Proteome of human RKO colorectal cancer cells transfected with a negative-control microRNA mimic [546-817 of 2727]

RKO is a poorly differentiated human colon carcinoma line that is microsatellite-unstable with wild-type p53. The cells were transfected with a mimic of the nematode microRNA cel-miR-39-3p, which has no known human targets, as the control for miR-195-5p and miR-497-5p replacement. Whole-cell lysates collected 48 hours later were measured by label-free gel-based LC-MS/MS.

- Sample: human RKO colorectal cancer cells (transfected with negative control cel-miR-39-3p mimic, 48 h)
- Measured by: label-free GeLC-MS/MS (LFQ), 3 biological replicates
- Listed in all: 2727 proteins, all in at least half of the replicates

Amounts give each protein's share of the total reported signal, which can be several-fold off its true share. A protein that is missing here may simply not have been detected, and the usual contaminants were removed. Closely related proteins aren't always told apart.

546. EIF5, Eukaryotic translation initiation factor 5 | 300 ppm
547. RPS15, Small ribosomal subunit protein uS19 | 300 ppm
548. CAPN2, Calpain-2 catalytic subunit | 300 ppm
549. RNH1, Ribonuclease inhibitor | 300 ppm
550. EIF3F, Eukaryotic translation initiation factor 3 subunit F | 300 ppm
551. DDX46, Probable ATP-dependent RNA helicase DDX46 | 300 ppm
552. DDOST, Dolichyl-diphosphooligosaccharide--protein glycosyltransferase 48 kDa subunit | 300 ppm
553. SEPTIN7/SEPTIN14, Septin-7 | 300 ppm
554. PRDX4, Peroxiredoxin-4 | 300 ppm
555. ADAR, Double-stranded RNA-specific adenosine deaminase | 290 ppm
556. SLC3A2, Amino acid transporter heavy chain SLC3A2 | 290 ppm
557. DNMT1, DNA (cytosine-5)-methyltransferase 1 | 290 ppm
558. PYGL, Glycogen phosphorylase, liver form | 290 ppm
559. DCTN2, Dynactin subunit 2 | 290 ppm
560. RPL28, Large ribosomal subunit protein eL28 | 290 ppm
561. DDX6, Probable ATP-dependent RNA helicase DDX6 | 290 ppm
562. AP2B1, AP-2 complex subunit beta | 290 ppm
563. AIMP1, Aminoacyl tRNA synthase complex-interacting multifunctional protein 1 | 290 ppm
564. RANBP2, E3 SUMO-protein ligase RanBP2 | 290 ppm
565. TMX1, Thioredoxin-related transmembrane protein 1 | 290 ppm
566. ETF1, Eukaryotic peptide chain release factor subunit 1 | 290 ppm
567. PPID, Peptidyl-prolyl cis-trans isomerase D | 290 ppm
568. NUMA1, Nuclear mitotic apparatus protein 1 | 280 ppm
569. PSMD13, 26S proteasome non-ATPase regulatory subunit 13 | 280 ppm
570. PSMD12, 26S proteasome non-ATPase regulatory subunit 12 | 280 ppm
571. BUB3, Mitotic checkpoint protein BUB3 | 280 ppm
572. G3BP2, Ras GTPase-activating protein-binding protein 2 | 280 ppm
573. GNAI2, Guanine nucleotide-binding protein G(i) subunit alpha-2 | 280 ppm
574. EIF6, Eukaryotic translation initiation factor 6 | 280 ppm
575. TPD52L2, Tumor protein D54 | 280 ppm
576. TPP2, Tripeptidyl-peptidase 2 | 270 ppm
577. PGRMC1, Membrane-associated progesterone receptor component 1 | 270 ppm
578. PSMD7, 26S proteasome non-ATPase regulatory subunit 7 | 270 ppm
579. OTUB1, Ubiquitin thioesterase OTUB1 | 270 ppm
580. OAT, Ornithine aminotransferase, mitochondrial | 270 ppm
581. CSDE1, Cold shock domain-containing protein E1 | 270 ppm
582. HPRT1, Hypoxanthine-guanine phosphoribosyltransferase | 270 ppm
583. VDAC3, Non-selective voltage-gated ion channel VDAC3 | 270 ppm
584. RRBP1, Ribosome-binding protein 1 | 270 ppm
585. USO1, General vesicular transport factor p115 | 270 ppm
586. SUGT1, Protein SGT1 homolog | 270 ppm
587. EFHD2/EFHD1, EF-hand domain-containing protein D2 | 270 ppm
588. DKC1, H/ACA ribonucleoprotein complex subunit DKC1 | 270 ppm
589. PSME3, Proteasome activator complex subunit 3 | 270 ppm
590. RECQL, ATP-dependent DNA helicase Q1 | 270 ppm
591. PPP2CA, Serine/threonine-protein phosphatase 2A catalytic subunit alpha isoform | 270 ppm
592. SAFB, Scaffold attachment factor B1 | 270 ppm
593. DEK, Protein DEK | 270 ppm
594. ATP5PB, ATP synthase peripheral stalk subunit b, mitochondrial | 270 ppm
595. UBA6, Ubiquitin-like modifier-activating enzyme 6 | 260 ppm
596. HNRNPUL1, Heterogeneous nuclear ribonucleoprotein U-like protein 1 | 260 ppm
597. CNDP2, Cytosolic non-specific dipeptidase | 260 ppm
598. EIF2S2, Eukaryotic translation initiation factor 2 subunit 2 | 260 ppm
599. CSTB, Cystatin-B | 260 ppm
600. HSD17B10, 3-hydroxyacyl-CoA dehydrogenase type-2 | 260 ppm
601. RAB14, Ras-related protein Rab-14 | 260 ppm
602. PSME2, Proteasome activator complex subunit 2 | 260 ppm
603. CPOX, Oxygen-dependent coproporphyrinogen-III oxidase, mitochondrial | 260 ppm
604. PGAM5, Serine/threonine-protein phosphatase PGAM5, mitochondrial | 260 ppm
605. RBM39/RBM23, RNA-binding protein 39 | 260 ppm
606. DCAF1, DDB1- and CUL4-associated factor 1 | 260 ppm, found in 2 of 3
607. TRA2B, Transformer-2 protein homolog beta | 260 ppm
608. PNPT1, Polyribonucleotide nucleotidyltransferase 1, mitochondrial | 260 ppm
609. SEPTIN11, Septin-11 | 260 ppm
610. STOML2, Stomatin-like protein 2, mitochondrial | 260 ppm
611. U2SURP, U2 snRNP-associated SURP motif-containing protein | 260 ppm
612. TCOF1, Treacle protein | 260 ppm
613. RPL22L1, Ribosomal protein eL22-like | 250 ppm
614. RPN2, Dolichyl-diphosphooligosaccharide--protein glycosyltransferase subunit 2 | 250 ppm
615. GTF2I/GTF2IRD2/GTF2IRD2B, General transcription factor II-I | 250 ppm
616. BCLAF1, Bcl-2-associated transcription factor 1 | 250 ppm
617. NANS, N-acetylneuraminate-9-phosphate synthase | 250 ppm
618. SARS1, Serine--tRNA ligase, cytoplasmic | 250 ppm
619. PSPC1, Paraspeckle component 1 | 250 ppm
620. SRSF2, Serine/arginine-rich splicing factor 2 | 250 ppm
621. SNRPB/SNRPN, Small nuclear ribonucleoprotein-associated proteins B and B' | 250 ppm
622. EPB41L2/EPB41L3, Band 4.1-like protein 2 | 250 ppm
623. DUT, Deoxyuridine 5'-triphosphate nucleotidohydrolase, mitochondrial | 250 ppm
624. PSMD4, 26S proteasome non-ATPase regulatory subunit 4 | 250 ppm
625. TUBA1A/TUBA3E, Tubulin alpha-1A chain | 250 ppm
626. DNM1L, Dynamin-1-like protein | 250 ppm
627. ELAVL1/ELAVL2/ELAVL4, ELAV-like protein 1 | 250 ppm
628. ETFB, Electron transfer flavoprotein subunit beta | 250 ppm
629. PSMB2, Proteasome subunit beta type-2 | 250 ppm
630. IDH3A, Isocitrate dehydrogenase [NAD] subunit alpha, mitochondrial | 250 ppm
631. ATP5F1C, ATP synthase F(1) complex subunit gamma, mitochondrial | 250 ppm
632. AK2, Adenylate kinase 2, mitochondrial | 250 ppm
633. MANF, Mesencephalic astrocyte-derived neurotrophic factor | 250 ppm
634. UGDH, UDP-glucose 6-dehydrogenase | 240 ppm
635. PRPF6, Pre-mRNA-processing factor 6 | 240 ppm
636. UBAP2L, Ubiquitin-associated protein 2-like | 240 ppm
637. AIFM1, Apoptosis-inducing factor 1, mitochondrial | 240 ppm
638. DAZAP1, DAZ-associated protein 1 | 240 ppm
639. SARNP, SAP domain-containing ribonucleoprotein | 240 ppm
640. PSMD5, 26S proteasome non-ATPase regulatory subunit 5 | 240 ppm
641. EIF5B, Eukaryotic translation initiation factor 5B | 240 ppm
642. CPNE1, Copine-1 | 240 ppm
643. TXNL1, Thioredoxin-like protein 1 | 240 ppm
644. NAT10, RNA cytidine acetyltransferase | 240 ppm
645. KTN1, Kinectin | 240 ppm
646. EIF4G2, Eukaryotic translation initiation factor 4 gamma 2 | 240 ppm
647. ADH5, Alcohol dehydrogenase class-3 | 230 ppm
648. CRYZ, Quinone oxidoreductase | 230 ppm
649. ACTR1A, Alpha-centractin | 230 ppm
650. NUDT21, Cleavage and polyadenylation specificity factor subunit 5 | 230 ppm
651. EIF1AX, Eukaryotic translation initiation factor 1A, X-chromosomal | 230 ppm
652. EIF3M, Eukaryotic translation initiation factor 3 subunit M | 230 ppm
653. ACAA2, 3-ketoacyl-CoA thiolase, mitochondrial | 230 ppm
654. C1QBP, Complement component 1 Q subcomponent-binding protein, mitochondrial | 230 ppm
655. UBR4, E3 ubiquitin-protein ligase UBR4 | 230 ppm
656. SF3A3, Splicing factor 3A subunit 3 | 230 ppm
657. TRIP6, Thyroid receptor-interacting protein 6 | 230 ppm
658. MYBBP1A, Myb-binding protein 1A | 230 ppm
659. FH, Fumarate hydratase, mitochondrial | 230 ppm
660. SUMO2/SUMO4, Small ubiquitin-related modifier 2 | 230 ppm
661. GNB1/GNB3, Guanine nucleotide-binding protein G(I)/G(S)/G(T) subunit beta-1 | 230 ppm
662. SFN, 14-3-3 protein sigma | 230 ppm
663. ESYT1, Extended synaptotagmin-1 | 230 ppm
664. VCL, Vinculin | 220 ppm
665. RAP1B/RAP1BL, Ras-related protein Rap-1b | 220 ppm
666. ATXN2L, Ataxin-2-like protein | 220 ppm
667. HP1BP3, Heterochromatin protein 1-binding protein 3 | 220 ppm
668. ENO2/ENO3, Gamma-enolase | 220 ppm
669. FAU, Ubiquitin-like FUBI-ribosomal protein eS30 fusion protein | 220 ppm
670. GNB2/GNB4, Guanine nucleotide-binding protein G(I)/G(S)/G(T) subunit beta-2 | 220 ppm
671. DYNLL1, Dynein light chain 1, cytoplasmic | 220 ppm
672. PSMB6, Proteasome subunit beta type-6 | 220 ppm
673. SF1, Splicing factor 1 | 220 ppm
674. ERP44, Endoplasmic reticulum resident protein 44 | 220 ppm
675. HNRNPUL2, Heterogeneous nuclear ribonucleoprotein U-like protein 2 | 220 ppm
676. OPLAH, 5-oxoprolinase | 220 ppm
677. PMPCA, Mitochondrial-processing peptidase subunit alpha | 220 ppm
678. TCEA1/TCEA2, Transcription elongation factor A protein 1 | 220 ppm
679. PYGB, Glycogen phosphorylase, brain form | 220 ppm
680. NIBAN2, Protein Niban 2 | 220 ppm
681. GEMIN5, Gem-associated protein 5 | 220 ppm
682. MRTO4, mRNA turnover protein 4 homolog | 220 ppm
683. NUP93, Nuclear pore complex protein Nup93 | 210 ppm
684. GSR, Glutathione reductase, mitochondrial | 210 ppm
685. POP1, Ribonucleases P/MRP protein subunit POP1 | 210 ppm
686. EIF2A, Eukaryotic translation initiation factor 2A | 210 ppm
687. CYCS, Cytochrome c | 210 ppm
688. MAT2B, Methionine adenosyltransferase 2 subunit beta | 210 ppm
689. TTLL12, Tubulin--tyrosine ligase-like protein 12 | 210 ppm
690. DDX42, ATP-dependent RNA helicase DDX42 | 210 ppm
691. LETM1, Mitochondrial proton/calcium exchanger protein | 210 ppm
692. PDCD11, Protein RRP5 homolog | 210 ppm
693. MYL12A/MYL12B/MYL9, Myosin regulatory light chain 12A | 210 ppm
694. DPYSL2, Dihydropyrimidinase-related protein 2 | 210 ppm
695. CAPN1, Calpain-1 catalytic subunit | 210 ppm
696. SRPRB, Signal recognition particle receptor subunit beta | 210 ppm
697. LRRC47, Leucine-rich repeat-containing protein 47 | 210 ppm
698. SMC1A, Structural maintenance of chromosomes protein 1A | 210 ppm
699. PAFAH1B3, Platelet-activating factor acetylhydrolase IB subunit alpha1 | 210 ppm
700. CHCHD3, MICOS complex subunit MIC19 | 210 ppm
701. TAGLN2/TAGLN3, Transgelin-2 | 210 ppm
702. UBE2V2, Ubiquitin-conjugating enzyme E2 variant 2 | 210 ppm
703. PDHB, Pyruvate dehydrogenase E1 component subunit beta, mitochondrial | 210 ppm
704. CALB2/CALB1, Calretinin | 210 ppm
705. TOMM70, Mitochondrial import receptor subunit TOM70 | 210 ppm
706. NQO1, NAD(P)H dehydrogenase [quinone] 1 | 210 ppm
707. SMC4, Structural maintenance of chromosomes protein 4 | 210 ppm
708. PCMT1, Protein-L-isoaspartate(D-aspartate) O-methyltransferase | 210 ppm
709. USP7, Ubiquitin carboxyl-terminal hydrolase 7 | 210 ppm
710. ATP1B3, Sodium/potassium-transporting ATPase subunit beta-3 | 210 ppm
711. TWF1, Twinfilin-1 | 210 ppm
712. RCC2, Protein RCC2 | 200 ppm
713. CKAP5, Cytoskeleton-associated protein 5 | 200 ppm
714. PSIP1, PC4 and SFRS1-interacting protein | 200 ppm
715. DHX30, ATP-dependent RNA helicase DHX30 | 200 ppm
716. VAPB, Vesicle-associated membrane protein-associated protein B/C | 200 ppm
717. SERPINB6, Serpin B6 | 200 ppm
718. CMPK1, UMP-CMP kinase | 200 ppm
719. BAG2, BAG family molecular chaperone regulator 2 | 200 ppm
720. NOLC1, Nucleolar and coiled-body phosphoprotein 1 | 200 ppm
721. COX5B, Cytochrome c oxidase subunit 5B, mitochondrial | 200 ppm
722. SRSF9, Serine/arginine-rich splicing factor 9 | 200 ppm
723. ALDH1B1, Aldehyde dehydrogenase X, mitochondrial | 200 ppm
724. ACADVL, Very long-chain specific acyl-CoA dehydrogenase, mitochondrial | 200 ppm
725. IPO4, Importin-4 | 200 ppm
726. OXCT1/OXCT2, Succinyl-CoA:3-ketoacid coenzyme A transferase 1, mitochondrial | 200 ppm
727. RPS23, Small ribosomal subunit protein uS12 | 200 ppm
728. ERP29, Endoplasmic reticulum resident protein 29 | 200 ppm
729. MTA2, Metastasis-associated protein MTA2 | 200 ppm
730. SRP14, Signal recognition particle 14 kDa protein | 200 ppm
731. RPS28, Small ribosomal subunit protein eS28 | 200 ppm
732. PTPN1, Tyrosine-protein phosphatase non-receptor type 1 | 200 ppm
733. PRMT5, Protein arginine N-methyltransferase 5 | 200 ppm
734. SAR1A, Small COPII coat GTPase SAR1A | 200 ppm
735. CAPNS1, Calpain small subunit 1 | 200 ppm
736. RRP1B, Ribosomal RNA processing protein 1 homolog B | 200 ppm
737. DPP3, Dipeptidyl peptidase 3 | 200 ppm
738. PMPCB, Mitochondrial-processing peptidase subunit beta | 190 ppm
739. CDC5L, Cell division cycle 5-like protein | 190 ppm
740. NAA10/NAA11, N-alpha-acetyltransferase 10 | 190 ppm
741. CDC42, Cell division control protein 42 homolog | 190 ppm
742. DNAJC8, DnaJ homolog subfamily C member 8 | 190 ppm
743. ALDH7A1, Alpha-aminoadipic semialdehyde dehydrogenase | 190 ppm
744. MAPK1, Mitogen-activated protein kinase 1 | 190 ppm
745. PSMC3, 26S proteasome regulatory subunit 6A | 190 ppm
746. SRP72, Signal recognition particle subunit SRP72 | 190 ppm
747. METAP2, Methionine aminopeptidase 2 | 190 ppm
748. SPRY4, Protein sprouty homolog 4 | 190 ppm
749. FAM120A/FAM120A2P, Constitutive coactivator of PPAR-gamma-like protein 1 | 190 ppm
750. DDX18, ATP-dependent RNA helicase DDX18 | 190 ppm
751. RAB2A, Ras-related protein Rab-2A | 190 ppm
752. SNRPA1, U2 small nuclear ribonucleoprotein A' | 190 ppm
753. HUWE1, E3 ubiquitin-protein ligase HUWE1 | 190 ppm
754. ALDOC, Fructose-bisphosphate aldolase C | 190 ppm
755. CUL1, Cullin-1 | 190 ppm
756. RPL34, Large ribosomal subunit protein eL34 | 190 ppm
757. ALDH2/ALDH1A1, Aldehyde dehydrogenase, mitochondrial | 190 ppm
758. PSMA2, Proteasome subunit alpha type-2 | 190 ppm
759. YWHAH, 14-3-3 protein eta | 190 ppm
760. DIS3, Exosome complex exonuclease RRP44 | 190 ppm
761. PRPF4, U4/U6 small nuclear ribonucleoprotein Prp4 | 190 ppm
762. PYCR1, Pyrroline-5-carboxylate reductase 1, mitochondrial | 180 ppm
763. CKAP4, Cytoskeleton-associated protein 4 | 180 ppm
764. NSF, Vesicle-fusing ATPase | 180 ppm
765. RAB5C, Ras-related protein Rab-5C | 180 ppm
766. FDPS, Farnesyl pyrophosphate synthase | 180 ppm
767. NUDCD1, NudC domain-containing protein 1 | 180 ppm
768. BRIX1, Ribosome biogenesis protein BRX1 homolog | 180 ppm
769. PSAT1, Phosphoserine aminotransferase | 180 ppm
770. VASP, Vasodilator-stimulated phosphoprotein | 180 ppm
771. MTREX, Exosome RNA helicase MTR4 | 180 ppm
772. ACIN1, Apoptotic chromatin condensation inducer in the nucleus | 180 ppm
773. SART3, Spliceosome associated factor 3, U4/U6 recycling protein | 180 ppm
774. DYNC1I2, Cytoplasmic dynein 1 intermediate chain 2 | 180 ppm
775. VAPA, Vesicle-associated membrane protein-associated protein A | 180 ppm
776. RPS21, Small ribosomal subunit protein eS21 | 180 ppm
777. NAA50, N-alpha-acetyltransferase 50 | 180 ppm
778. TWF2/TLR9, Twinfilin-2 | 180 ppm
779. TJP1, Tight junction protein 1 | 180 ppm
780. U2AF1/U2AF1L4, Splicing factor U2AF 35 kDa subunit | 180 ppm
781. TXNDC17, Thioredoxin domain-containing protein 17 | 180 ppm
782. MTPN, Myotrophin | 180 ppm
783. GRSF1, G-rich sequence factor 1 | 180 ppm
784. SLC16A1, Monocarboxylate transporter 1 | 180 ppm
785. SRRT, Serrate RNA effector molecule homolog | 170 ppm
786. COPS4, COP9 signalosome complex subunit 4 | 170 ppm
787. SMC3, Structural maintenance of chromosomes protein 3 | 170 ppm
788. CNN2, Calponin-2 | 170 ppm
789. PROCR, Endothelial protein C receptor | 170 ppm
790. HSPA4L, Heat shock 70 kDa protein 4L | 170 ppm
791. CCDC124, Coiled-coil domain-containing protein 124 | 170 ppm
792. UBE2L3, Ubiquitin-conjugating enzyme E2 L3 | 170 ppm
793. ACO2, Aconitate hydratase, mitochondrial | 170 ppm
794. PGM2, Phosphopentomutase | 170 ppm
795. CYRIB/CYRIA, CYFIP-related Rac1 interactor B | 170 ppm
796. PPAT, Amidophosphoribosyltransferase | 170 ppm
797. SEPTIN9, Septin-9 | 170 ppm
798. TMED10, Transmembrane emp24 domain-containing protein 10 | 170 ppm
799. ASNS, Asparagine synthetase [glutamine-hydrolyzing] | 170 ppm
800. SNRPA, U1 small nuclear ribonucleoprotein A | 170 ppm
801. SNX3, Sorting nexin-3 | 170 ppm
802. SMTN, Smoothelin | 170 ppm
803. RPL22, Large ribosomal subunit protein eL22 | 170 ppm
804. CNN3, Calponin-3 | 170 ppm
805. FHL2, Four and a half LIM domains protein 2 | 170 ppm
806. SCRIB, Protein scribble homolog | 170 ppm
807. MYO1C, Unconventional myosin-Ic | 170 ppm
808. ETFA, Electron transfer flavoprotein subunit alpha, mitochondrial | 170 ppm
809. TXNRD1, Thioredoxin reductase 1, cytoplasmic | 170 ppm
810. ELOB, Elongin-B | 170 ppm
811. DCTN1, Dynactin subunit 1 | 170 ppm
812. RPL18A, Large ribosomal subunit protein eL20 | 170 ppm
813. UNC45A, Protein unc-45 homolog A | 170 ppm
814. ACAT2, Acetyl-CoA acetyltransferase, cytosolic | 170 ppm
815. SRM, Spermidine synthase | 170 ppm
816. BOLA2, BolA-like protein 2 | 170 ppm
817. SNX2, Sorting nexin-2 | 160 ppm